# LYSMD1, LysM and putative peptidoglycan-binding domain-containing protein 1 in Macaca mulatta

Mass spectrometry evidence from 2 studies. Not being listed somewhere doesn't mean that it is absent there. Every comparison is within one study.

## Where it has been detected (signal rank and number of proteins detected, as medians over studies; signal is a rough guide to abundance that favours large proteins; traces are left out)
• supramarginal gyrus  rank 1600 of 6200 (1 study)
• superior temporal gyrus  rank 2000 of 6000 (1 study)
• frontal pole  rank 2200 of 6000 (1 study)
• hippocampus  rank 2200 of 5800 (1 study)
• hypothalamus  rank 2900 of 6100 (1 study)

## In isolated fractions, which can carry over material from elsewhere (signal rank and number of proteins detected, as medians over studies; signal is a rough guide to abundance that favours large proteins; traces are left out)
• prefrontal cortex, heat-stable fraction  rank 320 of 1200 (1 study)